**Cer 18:1;O2/18:3**

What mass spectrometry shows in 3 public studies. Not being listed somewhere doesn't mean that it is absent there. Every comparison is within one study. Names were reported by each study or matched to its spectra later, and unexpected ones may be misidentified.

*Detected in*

feces (Mus musculus)	1 study
liver (Mus musculus)	1 study
liver tumor (Mus musculus)	1 study

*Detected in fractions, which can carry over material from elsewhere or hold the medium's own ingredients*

SH-SY5Y cells, endolysosomes (Homo sapiens)	1 study